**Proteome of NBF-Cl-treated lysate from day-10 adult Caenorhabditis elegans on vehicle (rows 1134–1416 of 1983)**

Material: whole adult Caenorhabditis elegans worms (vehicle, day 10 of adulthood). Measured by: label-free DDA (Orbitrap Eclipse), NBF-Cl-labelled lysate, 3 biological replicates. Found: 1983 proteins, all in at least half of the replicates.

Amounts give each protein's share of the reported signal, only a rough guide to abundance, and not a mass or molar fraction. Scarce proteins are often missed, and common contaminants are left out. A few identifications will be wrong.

| rank | gene | accession | protein name | share (ppm) |
| --- | --- | --- | --- | --- |
| 1134 | mec-12 | P91910 | Tubulin alpha-3 chain | 68 |
| 1135 | gmap-1 | G5ECE7 | GM2 Activator Protein family member | 68 |
| 1136 | CELE_F39H12.3 | Q20199 | RIIa domain-containing protein | 68 |
| 1137 | tcer-1 | Q95PX8 | WW domain-containing protein | 67 |
| 1138 | mcm-6 | P34647 | DNA replication licensing factor mcm-6 | 67 |
| 1139 | Y57G11C.3 | O18229 | Putative 6-phosphogluconolactonase | 67 |
| 1140 | pqn-53 | Q21793 | Prion-like-(Q/N-rich)-domain-bearing protein | 67 |
| 1141 | ubxn-3 | H2L056 | UBX domain-containing protein 3 | 67 |
| 1142 | dod-24 | Q9XUH3 | CUB-like domain-containing protein | 66 |
| 1143 | marg-1 | H2KZY6 | Pharyngeal MARGginal cell marker | 66 |
| 1144 | nifk-1 | Q22135 | RRM domain-containing protein | 66 |
| 1145 | ubc-20 | Q9TZ69 | UBC core domain-containing protein | 66 |
| 1146 | csn-6 | C5VUK2 | COP9 signalosome complex subunit 6 | 65 |
| 1147 | B0379.1 | Q9XU45 | Uncharacterized protein | 65 |
| 1148 | pbrm-1 | G5EEY5 | Bromo domain-containing protein | 65 |
| 1149 | tspo-1 | B3WFW9 | TspO/MBR family protein | 65 |
| 1150 | itsn-1 | Q9U2T9 | Intersectin-1 | 65 |
| 1151 | glrx-22 | Q3Y400 | Glutaredoxin domain-containing protein | 65 |
| 1152 | srp-1 | G5EE40 | Serine or cysteine protease inhibitor | 64 |
| 1153 | aly-1 | Q17561 | Chromatin target of PRMT1 protein C-terminal domain-containing protein | 64 |
| 1154 | dpy-11 | G5EC91 | Thioredoxin-related transmembrane protein 1 | 64 |
| 1155 | ifd-1 | Q86DC6 | Intermediate filament protein ifd-1 | 64 |
| 1156 | CELE_ZK813.2 | Q23605 | Neuropeptide-Like Protein | 64 |
| 1157 | ruvb-2 | Q9GZH2 | RuvB-like 2 | 63 |
| 1158 | fld-1 | G5EF48 | TLC domain-containing protein fld-1 | 63 |
| 1159 | cpz-2 | P92005 | cathepsin X | 63 |
| 1160 | ltah-1.1 | G5EFT4 | Aminopeptidase ltah-1.1 | 63 |
| 1161 | CELE_Y16B4A.2 | K8ESM2 | Carboxypeptidase | 63 |
| 1162 | clec-83 | Q9N3B9 | C-type lectin domain-containing protein | 62 |
| 1163 | hpo-18 | O16298 | ATP synthase subunit epsilon, mitochondrial | 62 |
| 1164 | aagr-2 | Q21750 | P-type domain-containing protein | 62 |
| 1165 | mex-5 | Q9XUB2 | Zinc finger protein mex-5 | 62 |
| 1166 | acin-1 | P91156 | SAP domain-containing protein | 62 |
| 1167 | T19C3.5 | Q10011 | Uncharacterized protein T19C3.5 | 62 |
| 1168 | nog-1 | O44411 | Nucleolar GTP-binding protein 1 | 62 |
| 1169 | CELE_W04B5.3 | Q9UA61 | Galectin | 62 |
| 1170 | ads-1 | O45218 | Alkyldihydroxyacetonephosphate synthase | 62 |
| 1171 | sec-24.1 | Q19371 | Protein transport protein Sec24C | 61 |
| 1172 | cysl-1 | Q93244 | Cysteine synthase 1 | 61 |
| 1173 | gldi-2 | Q7JP80 | EGF-like domain-containing protein | 61 |
| 1174 | Y51H4A.7 | Q9NAE2 | Probable urocanate hydratase | 61 |
| 1175 | cest-5.2 | Q17542 | Carboxylesterase type B domain-containing protein | 60 |
| 1176 | CELE_F42C5.9 | Q20329 | PH domain-containing protein | 60 |
| 1177 | smc-4 | Q20060 | Structural maintenance of chromosomes protein 4 | 60 |
| 1178 | snx-1 | Q9GYJ9 | PX domain-containing protein | 60 |
| 1179 | ajm-1 | A0A1C3NSL9 | Apical junction molecule ajm-1 | 60 |
| 1180 | prps-1 | Q6AHR3 | ribose-phosphate diphosphokinase | 60 |
| 1181 | CELE_ZC412.3 | A0A1C3NSL5 | Abnormal cell migration protein 18-like fibronectin type I domain-containing protein | 60 |
| 1182 | gfat-1 | Q19130 | glutamine--fructose-6-phosphate transaminase (isomerizing) | 59 |
| 1183 | inx-5 | Q23027 | Innexin-5 | 59 |
| 1184 | CELE_F21C10.7 | Q19663 | Ig-like domain-containing protein | 59 |
| 1185 | dgn-1 | Q22629 | Dystroglycan 1 | 59 |
| 1186 | CELE_R04F11.3 | Q21730 | DNA polymerase delta subunit 3 | 59 |
| 1187 | B0035.3 | Q17432 | Macro domain-containing protein | 59 |
| 1188 | dab-1 | A0A486WXX8 | PID domain-containing protein | 59 |
| 1189 | atx-2 | D4PH96 | Sm domain-containing protein | 58 |
| 1190 | dnc-3 | Q965K5 | DyNactin Complex component | 58 |
| 1191 | F07F6.4 | Q09531 | Uncharacterized protein F07F6.4 | 58 |
| 1192 | adh-5 | Q17335 | Alcohol dehydrogenase class-3 | 58 |
| 1193 | pfd-2 | Q9N5M2 | Prefoldin subunit 2 | 58 |
| 1194 | imph-1 | K8ERX1 | K Homology domain-containing protein | 58 |
| 1195 | nst-1 | Q21086 | Guanine nucleotide-binding protein-like 3 homolog | 58 |
| 1196 | pcp-5 | P34676 | Prolyl carboxy peptidase like protein 5 | 57 |
| 1197 | srpa-72 | P91240 | Signal recognition particle subunit SRP72 | 57 |
| 1198 | allo-1 | Q9U389 | Allophagy receptor allo-1 | 57 |
| 1199 | cdc-5l | G5EFC4 | Cell division cycle 5-like protein | 57 |
| 1200 | cpt-1 | Q9U2F2 | carnitine O-palmitoyltransferase | 57 |
| 1201 | par-1 | Q9TW45 | Serine/threonine-protein kinase par-1 | 57 |
| 1202 | cht-1 | Q11174 | Probable endochitinase | 56 |
| 1203 | semo-1 | Q9XXF9 | Methanethiol oxidase | 56 |
| 1204 | ani-1 | Q9XTT4 | Anillin-like protein 1 | 56 |
| 1205 | CELE_K09G1.1 | Q9XVL1 | MARVEL domain-containing protein | 56 |
| 1206 | W03F9.1 | O16999 | Zinc finger protein ZPR1 homolog | 56 |
| 1207 | vbh-1 | Q95XY1 | RNA helicase | 56 |
| 1208 | rab-8 | G5EFC1 | Rab8 | 56 |
| 1209 | grwd-1 | Q9N393 | Glutamate-rich WD repeat-containing protein 1 | 56 |
| 1210 | mask-1 | A0A061AL89 | K Homology domain-containing protein | 56 |
| 1211 | sel-1 | G5EFG0 | S5 DRBM domain-containing protein | 56 |
| 1212 | dpf-2 | Q18253 | Dipeptidyl peptidase family member 2 | 56 |
| 1213 | gfat-2 | Q19699 | glutamine--fructose-6-phosphate transaminase (isomerizing) | 56 |
| 1214 | lbp-7 | O02323 | Fatty acid-binding protein homolog 7 | 55 |
| 1215 | srp-6 | G5EFH4 | Serine or cysteine protease inhibitor | 55 |
| 1216 | lonp-1 | O44952 | Lon protease homolog, mitochondrial | 55 |
| 1217 | xpo-1 | Q23089 | Importin N-terminal domain-containing protein | 55 |
| 1218 | tbb-1 | O17921 | Tubulin beta chain | 55 |
| 1219 | ztf-7 | Q20448 | Zinc finger protein ztf-7 | 55 |
| 1220 | snu-66 | O01524 | SNU (Yeast Small NUclear ribonucleoprotein associated) homolog | 55 |
| 1221 | dhc-1 | Q19020 | Dynein heavy chain, cytoplasmic | 55 |
| 1222 | ZK669.3 | Q23570 | GILT-like protein ZK669.3 | 54 |
| 1223 | swsn-1 | H8ESF3 | SWI/SNF complex subunit SMARCC2 | 54 |
| 1224 | CELE_T14G8.3 | Q22515 | Hypoxia up-regulated protein 1 | 54 |
| 1225 | lsm-7 | Q23543 | U6 snRNA-associated Sm-like protein LSm7 | 54 |
| 1226 | raga-1 | Q22743 | GTP-binding protein | 54 |
| 1227 | C11D2.7 | Q8MXH7 | PUA domain-containing protein | 54 |
| 1228 | puf-12 | Q09622 | Pumilio domain-containing protein 12 | 54 |
| 1229 | map-2 | H1UBK1 | Methionine aminopeptidase 2 | 54 |
| 1230 | pnn-1 | Q95ZQ5 | Pinin/SDK/MemA protein domain-containing protein | 54 |
| 1231 | agxt-1 | Q94055 | Alanine--glyoxylate aminotransferase | 54 |
| 1232 | F37F2.2 | O61749 | Probable signal recognition particle 19 kDa protein | 54 |
| 1233 | fubl-1 | Q17935 | K Homology domain-containing protein | 54 |
| 1234 | hrpf-1 | Q9BIB7 | RRM domain-containing protein | 54 |
| 1235 | dyrb-1 | Q22752 | Dynein light chain roadblock | 54 |
| 1236 | mag-1 | P49029 | Protein mago nashi homolog | 53 |
| 1237 | CELE_T19B10.2 | Q22562 | DUF19 domain-containing protein | 53 |
| 1238 | vps-2 | Q9U2F6 | Charged multivesicular body protein 2a | 53 |
| 1239 | 2O16 | G5EC67 | 2O16 | 53 |
| 1240 | disl-2 | Q09568 | DIS3-like exonuclease 2 | 53 |
| 1241 | nduv-3 | Q95XG6 | NADH dehydrogenase [ubiquinone] flavoprotein 3, mitochondrial | 53 |
| 1242 | CELE_D2030.2 | Q7YTG7 | ATP-dependent Clp protease ATP-binding subunit clpX-like, mitochondrial | 52 |
| 1243 | zen-4 | V6CL80 | Kinesin-like protein | 52 |
| 1244 | dhs-3 | A5JYX5 | Protein dhs-3 | 52 |
| 1245 | abcf-2 | G5EFG4 | ABC transporter domain-containing protein | 52 |
| 1246 | haao-1 | Q19341 | 3-hydroxyanthranilate 3,4-dioxygenase | 52 |
| 1247 | nuo-6 | Q23098 | NADH dehydrogenase [ubiquinone] 1 beta subcomplex subunit 4 | 52 |
| 1248 | F27D4.4 | Q93618 | Zinc finger CCCH domain-containing protein 15 homolog | 52 |
| 1249 | pho-11 | Q09451 | Putative acid phosphatase 11 | 52 |
| 1250 | bicd-1 | V6CJ04 | Protein bicaudal D homolog | 52 |
| 1251 | epn-1 | Q9BI71 | ENTH domain-containing protein | 52 |
| 1252 | lsm-4 | Q19952 | Probable U6 snRNA-associated Sm-like protein LSm4 | 52 |
| 1253 | lea-1 | H2FLL1 | Plant Late Embryo Abundant (LEA) related | 51 |
| 1254 | pgp-2 | A0A0K3AU66 | ABC-type xenobiotic transporter | 51 |
| 1255 | pbs-3 | Q23237 | Proteasome subunit beta type-3 | 51 |
| 1256 | ldh-1 | Q27888 | L-lactate dehydrogenase | 51 |
| 1257 | chpf-1 | Q23643 | EF-hand domain-containing protein | 51 |
| 1258 | fkb-5 | P91180 | peptidylprolyl isomerase | 51 |
| 1259 | haf-9 | O44897 | ABC-type antigen peptide transporter | 50 |
| 1260 | hcf-1 | G5EC23 | Host cell factor homolog hcf-1 | 50 |
| 1261 | set-26 | Q9U263 | Histone-lysine N-methyltransferase set-26 | 50 |
| 1262 | plst-1 | U4PBU8 | Calponin-homology (CH) domain-containing protein | 50 |
| 1263 | epg-3 | Q9XWU8 | Ectopic P granules protein 3 | 50 |
| 1264 | ZK1307.1 | Q09359 | Uncharacterized protein ZK1307.1 | 50 |
| 1265 | mct-4 | Q2L6X7 | Major facilitator superfamily (MFS) profile domain-containing protein | 49 |
| 1266 | let-92 | G5EGK8 | Serine/threonine-protein phosphatase 2A catalytic subunit | 49 |
| 1267 | sptl-1 | P91079 | Serine palmitoyltransferase 1 | 49 |
| 1268 | T27F2.1 | Q22836 | Uncharacterized protein T27F2.1 | 49 |
| 1269 | txdc-17 | Q9BL27 | Thioredoxin domain-containing protein 17 | 49 |
| 1270 | F56F10.1 | P90893 | Putative serine protease F56F10.1 | 49 |
| 1271 | hsp-16.1 | P34696 | Heat shock protein Hsp-16.1/Hsp-16.11 | 49 |
| 1272 | T19C3.3 | Q10009 | Uncharacterized protein T19C3.3 | 49 |
| 1273 | pyk-2 | D3YT37 | Pyruvate kinase | 49 |
| 1274 | lbp-5 | O01814 | Fatty acid-binding protein homolog 5 | 48 |
| 1275 | cah-5 | Q10462 | Putative carbonic anhydrase 5 | 48 |
| 1276 | csn-3 | Q9N425 | COP9 signalosome complex subunit 3 | 48 |
| 1277 | CELE_F12F6.1 | G5EE62 | BEN domain-containing protein | 48 |
| 1278 | enpp-1 | E1B6U2 | Ectonucleotide pyrophosphatase/phosphodiesterase C27A7.1 | 48 |
| 1279 | CELE_T24H7.9 | Q7JPE4 | GyrI-like small molecule binding domain-containing protein | 48 |
| 1280 | sar-1 | Q23445 | Small COPII coat GTPase SAR1 | 48 |
| 1281 | mct-6 | O17328 | Major facilitator superfamily (MFS) profile domain-containing protein | 48 |
| 1282 | gstk-1 | Q09652 | Glutathione S-transferase kappa 1 | 48 |
| 1283 | szy-20 | D2KT99 | SUZ domain-containing protein | 48 |
| 1284 | CELE_F46G10.1 | Q20476 | BTB domain-containing protein | 48 |
| 1285 | F40F8.1 | Q20230 | UMP-CMP kinase 2 | 47 |
| 1286 | mmaa-1 | Q22111 | Methylmalonic aciduria type A homolog, mitochondrial | 47 |
| 1287 | rsks-1 | Q9NAH6 | Ribosomal protein S6 kinase beta | 47 |
| 1288 | hil-2 | P15796 | Histone H1.2 | 47 |
| 1289 | unc-43 | G5EDZ5 | Calcium/calmodulin-dependent protein kinase type II | 47 |
| 1290 | eif-2alpha | Q9BKU3 | Eukaryotic translation initiation factor 2 subunit 1 | 47 |
| 1291 | ttr-44 | E3W741 | Transthyretin-like family protein | 47 |
| 1292 | alh-10 | Q18822 | Aldehyde dehydrogenase domain-containing protein | 47 |
| 1293 | npp-4 | Q9XWK3 | Nucleoporin p58/p45 | 47 |
| 1294 | cytb-5.2 | O01816 | Cytochrome b5 heme-binding domain-containing protein | 46 |
| 1295 | mct-3 | Q93896 | Major facilitator superfamily (MFS) profile domain-containing protein | 46 |
| 1296 | F37H8.5 | O17861 | GILT-like protein F37H8.5 | 46 |
| 1297 | C26G2.2 | A0A1N7SYU2 | Hyphal_reg_CWP domain-containing protein | 46 |
| 1298 | clec-150 | O44871 | C-type lectin domain-containing protein | 46 |
| 1299 | hgo-1 | Q9Y041 | Homogentisate 1,2-dioxygenase | 46 |
| 1300 | swsn-6 | Q9N4N4 | Actin-related protein 4 | 46 |
| 1301 | Y45G12B.3 | Q9N4Z0 | L-2-hydroxyglutarate dehydrogenase, mitochondrial | 46 |
| 1302 | skr-4 | Q9U1Y9 | Skp1-related protein | 45 |
| 1303 | mvk-1 | Q9N4Z7 | GHMP kinase C-terminal domain-containing protein | 45 |
| 1304 | tag-196 | O16454 | Cathepsin F | 45 |
| 1305 | rnp-6 | Q9N3S4 | Poly(U)-binding-splicing factor rnp-6 | 45 |
| 1306 | dao-3 | Q21285 | C-1-tetrahydrofolate synthase, cytoplasmic | 45 |
| 1307 | ifp-1 | Q09501 | Intermediate filament protein ifp-1 | 45 |
| 1308 | srp-2 | O17365 | Serpin domain-containing protein | 45 |
| 1309 | rab-14 | Q93874 | Ras-related protein Rab-14 | 45 |
| 1310 | dnj-11 | Q94216 | DnaJ homolog subfamily C member 2 | 45 |
| 1311 | clu-1 | P34466 | Clustered mitochondria protein homolog | 45 |
| 1312 | lsm-8 | Q95XD4 | U6 snRNA-associated Sm-like protein LSm8 | 45 |
| 1313 | C45G9.5 | Q09278 | Uncharacterized protein C45G9.5 | 45 |
| 1314 | CELE_F13H8.11 | Q95QL1 | Lipase_GDSL domain-containing protein | 44 |
| 1315 | unc-57 | B1V8A0 | Endophilin-A homolog | 44 |
| 1316 | npl-4.2 | Q95QZ9 | Nuclear protein localization protein 4 homolog 2 | 44 |
| 1317 | CELE_T09B4.8 | O02158 | Alanine--glyoxylate aminotransferase 2, mitochondrial | 44 |
| 1318 | zfr-1 | E9RKC7 | DZF domain-containing protein | 44 |
| 1319 | CELE_W01A11.1 | Q23068 | Epoxide hydrolase | 44 |
| 1320 | rabn-5 | Q19088 | FYVE-type domain-containing protein | 44 |
| 1321 | abts-1 | B3WFV9 | Anion exchange protein | 44 |
| 1322 | pezo-1 | A0A061ACU2 | Piezo-type mechanosensitive ion channel component 1 | 44 |
| 1323 | cor-1 | Q21624 | Coronin-like protein cor-1 | 44 |
| 1324 | npp-7 | P91457 | RanBP2-type domain-containing protein | 44 |
| 1325 | CELE_F35D11.4 | Q20034 | CYTH domain-containing protein | 44 |
| 1326 | gale-1 | Q564Q1 | UDP-glucose 4-epimerase | 44 |
| 1327 | CELE_H05C05.1 | Q9TXU2 | RRM domain-containing protein | 44 |
| 1328 | gcs-1 | Q20117 | Glutamate--cysteine ligase | 44 |
| 1329 | dif-1 | Q27257 | Protein dif-1 | 44 |
| 1330 | wago-4 | O62275 | Argonaute protein wago-4 | 43 |
| 1331 | nsun-2 | Q9BL15 | tRNA (cytosine(34)-C(5))-methyltransferase | 43 |
| 1332 | nono-1 | B3GWA1 | RRM domain-containing protein | 43 |
| 1333 | dnj-23 | Q22751 | J domain-containing protein | 43 |
| 1334 | asp-13 | Q22972 | Peptidase A1 domain-containing protein | 43 |
| 1335 | gtf-2f1 | Q17558 | Transcription initiation factor IIF subunit alpha | 43 |
| 1336 | srpa-68 | Q20822 | Signal recognition particle subunit SRP68 | 43 |
| 1337 | ama-1 | P16356 | DNA-directed RNA polymerase II subunit RPB1 | 43 |
| 1338 | rbm-22 | Q22412 | Pre-mRNA-splicing factor RBM22 | 43 |
| 1339 | ndua-13 | O44955 | NADH dehydrogenase [ubiquinone] 1 alpha subcomplex subunit 13 | 43 |
| 1340 | CELE_T12D8.9 | G5EFT0 | Protein PFC0760c-like | 42 |
| 1341 | klp-7 | Q9XU12 | Kinesin-like protein | 42 |
| 1342 | icp-1 | G5EE37 | Incenp-like protein ICP-1 | 42 |
| 1343 | dpf-3 | H2KZK7 | Dipeptidyl Peptidase Four (IV) family | 42 |
| 1344 | unc-37 | O02482 | Transcription factor unc-37 | 42 |
| 1345 | dhgd-1 | G5EE46 | D-2-hydroxyglutarate dehydrogenase, mitochondrial | 42 |
| 1346 | cec-1 | P34618 | Chromo domain-containing protein cec-1 | 42 |
| 1347 | npp-14 | Q17602 | Nuclear pore complex protein 14 | 42 |
| 1348 | gln-6 | O02225 | glutamine synthetase | 42 |
| 1349 | mix-1 | Q09591 | Mitotic chromosome and X-chromosome-associated protein mix-1 | 42 |
| 1350 | CELE_Y39B6A.1 | Q9NES7 | Histidine-rich glycoprotein-like | 42 |
| 1351 | dyci-1 | A0A486WV95 | WD_REPEATS_REGION domain-containing protein | 42 |
| 1352 | misc-1 | P90992 | Mitochondrial 2-oxoglutarate/malate carrier protein | 41 |
| 1353 | maph-1.2 | A9UJN7 | Microtubule-associated protein futsch | 41 |
| 1354 | sds-22 | P45969 | Protein phosphatase 1 regulatory subunit SDS22 homolog | 41 |
| 1355 | cyn-6 | P52014 | Peptidyl-prolyl cis-trans isomerase 6 | 41 |
| 1356 | znf-598 | A0A5K1ICF1 | RING-type E3 ubiquitin transferase | 41 |
| 1357 | ncap-1 | Q9N489 | NECAP PHear domain-containing protein | 41 |
| 1358 | lbp-4 | Q23092 | Fatty acid-binding protein homolog 4 | 41 |
| 1359 | CELE_T12G3.4 | Q22437 | Strictosidine synthase conserved region domain-containing protein | 41 |
| 1360 | pbo-1 | Q9N2Y1 | EF-hand domain-containing protein | 41 |
| 1361 | mpst-1 | O17730 | Putative thiosulfate sulfurtransferase mpst-1 | 41 |
| 1362 | ugt-22 | Q9U3Q6 | UDP-glucuronosyltransferase | 41 |
| 1363 | C06A6.4 | Q5WRS4 | N-acyl-aliphatic-L-amino acid amidohydrolase | 40 |
| 1364 | bbln-1 | Q18012 | Bublin coiled-coil protein | 40 |
| 1365 | aass-1 | O44503 | Saccharopine dehydrogenase | 40 |
| 1366 | pyr-1 | Q18990 | Multifunctional protein pyr-1 | 40 |
| 1367 | CELE_T05H10.1 | Q22240 | Ubiquitin carboxyl-terminal hydrolase 47 | 40 |
| 1368 | acs-13 | Q9N302 | Long-chain-fatty-acid--CoA ligase | 40 |
| 1369 | cerk-1 | Q9TZI1 | Ceramide kinase 1 | 39 |
| 1370 | ehs-1 | Q9BIF4 | EHS-1 | 39 |
| 1371 | hrg-11.4 | A0A1X7RBP4 | VWFA domain-containing protein | 39 |
| 1372 | fubl-2 | Q23487 | K Homology domain-containing protein | 39 |
| 1373 | rmd-2 | B2D6P1 | TPR_REGION domain-containing protein | 39 |
| 1374 | acp-5 | Q19390 | ACid Phosphatase family | 39 |
| 1375 | C15H9.9 | Q18032 | Protein sleepless | 39 |
| 1376 | CELE_W04G3.5 | Q23166 | Ribose-phosphate pyrophosphokinase N-terminal domain-containing protein | 39 |
| 1377 | mrps-7 | Q95Q11 | Small ribosomal subunit protein uS7m | 39 |
| 1378 | CELE_Y106G6H.14 | Q9U2Z5 | Osteoclast-stimulating factor 1 | 39 |
| 1379 | ugt-62 | Q21603 | UDP-glucuronosyltransferase | 39 |
| 1380 | rfc-2 | O44175 | Replication factor C subunit 2 | 38 |
| 1381 | dnj-7 | P91189 | J domain-containing protein | 38 |
| 1382 | cest-12 | Q9XW75 | Carboxylesterase type B domain-containing protein | 38 |
| 1383 | csn-1 | Q9GS00 | COP9 signalosome complex subunit 1 | 38 |
| 1384 | gas-1 | Q93873 | Probable NADH dehydrogenase [ubiquinone] iron-sulfur protein 2, mitochondrial | 38 |
| 1385 | swsn-4 | G5EF53 | SWI/SNF chromatin remodeling complex core catalytic subunit swsn-4 | 38 |
| 1386 | C53H9.2 | O01826 | Large subunit GTPase 1 homolog | 38 |
| 1387 | ttll-12 | Q09512 | Tubulin--tyrosine ligase-like protein 12 | 38 |
| 1388 | emc-1 | H2L0C0 | ER membrane protein complex subunit 1 | 38 |
| 1389 | tyms-1 | Q9N588 | Thymidylate synthase | 38 |
| 1390 | Y54E10A.10 | Q9N3F0 | Ribosome production factor 2 homolog | 38 |
| 1391 | CELE_T04G9.7 | Q9TXQ6 | DUF148 domain-containing protein | 38 |
| 1392 | eftu-2 | Q23463 | Tr-type G domain-containing protein | 38 |
| 1393 | CELE_Y42H9AR.1 | Q9N3Y1 | PDZ GRASP-type domain-containing protein | 38 |
| 1394 | gpd-2 | P17329 | Glyceraldehyde-3-phosphate dehydrogenase 2 | 38 |
| 1395 | dcp-66 | G5ED89 | Transcription factor dcp-66 | 38 |
| 1396 | bub-3 | Q9XWH0 | Mitotic checkpoint protein bub-3 | 37 |
| 1397 | snap-1 | Q18921 | Alpha-soluble NSF attachment protein | 37 |
| 1398 | CELE_T03D8.6 | Q9XTY7 | Gamma-glutamyltransferase | 37 |
| 1399 | lrp-1 | Q04833 | Low-density lipoprotein receptor-related protein | 37 |
| 1400 | mrpl-40 | Q9TZ90 | Large ribosomal subunit protein mL40 | 37 |
| 1401 | emc-2 | O76630 | ER membrane protein complex subunit 2 | 37 |
| 1402 | C05D11.1 | P48053 | Uncharacterized protein C05D11.1 | 37 |
| 1403 | unc-60 | Q07749 | Actin-depolymerizing factor 2, isoform c | 37 |
| 1404 | mrpl-44 | P34384 | Large ribosomal subunit protein mL44 | 37 |
| 1405 | itx-1 | A0A078BS63 | InTestinal NeureXin-like | 37 |
| 1406 | pah-1 | P90925 | Phenylalanine-4-hydroxylase | 37 |
| 1407 | rnp-2 | Q21322 | RRM domain-containing protein | 37 |
| 1408 | gmps-1 | Q09580 | Probable GMP synthase [glutamine-hydrolyzing] | 37 |
| 1409 | C14C10.5 | Q17971 | Proteasome activator complex subunit 4 | 37 |
| 1410 | CELE_Y53G8AR.9 | Q9N3F7 | C3H1-type domain-containing protein | 37 |
| 1411 | pat-4 | Q9TZC4 | Integrin-linked protein kinase homolog pat-4 | 37 |
| 1412 | lpin-1 | Q9XXT5 | LNS2/PITP domain-containing protein | 37 |
| 1413 | CELE_Y32F6A.5 | G5EDP0 | Retinoid-inducible serine carboxypeptidase | 37 |
| 1414 | ppm-2 | P49596 | Probable protein phosphatase 2C T23F11.1 | 36 |
| 1415 | nra-2 | A5JYX8 | Nicalin | 36 |
| 1416 | umps-1 | G5EDZ2 | Uridine 5'-monophosphate synthase | 36 |